**HER2 AT5g63620/MBK5_9, Arabidopsis thaliana [Q93ZM6]**

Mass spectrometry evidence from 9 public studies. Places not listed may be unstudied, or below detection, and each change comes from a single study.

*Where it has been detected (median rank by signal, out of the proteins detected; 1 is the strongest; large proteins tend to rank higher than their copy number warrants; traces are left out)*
- seed; rank 820 of 7800 (1 study)
- seedling; rank 2000 of 3800 (3 studies, 1400 to 2200)
- shoot; rank 2200 of 3700 (1 study)
- whole plant; rank 4700 of 10000 (1 study)

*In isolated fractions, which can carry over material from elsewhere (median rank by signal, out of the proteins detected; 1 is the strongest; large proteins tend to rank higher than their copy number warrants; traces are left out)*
- cell suspension culture, soluble fraction; rank 810 of 6000 (1 study)
- seed, polysomes; rank 1100 of 5300 (1 study)
- seed, monosomes; rank 1500 of 6300 (1 study)

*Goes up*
- imbibed (48 h) vs after-ripened seeds, monosomal fraction [seeds of Arabidopsis thaliana accession Cvi-0]: 1.8× (n=3)
- var1-1 mutant vs wild type, under cold stress at 12 °C [whole Arabidopsis thaliana plants]: 1.8× (n=3)

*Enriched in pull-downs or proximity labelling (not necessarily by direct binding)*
- RGA-TurboID pull-down vs GFP-TurboID control [streptavidin pull-downs from Arabidopsis thaliana seedlings expressing RGA-TurboID vs streptavidin pull-downs from Arabidopsis thaliana seedlings expressing GFP-TurboID]: 2× (n=3)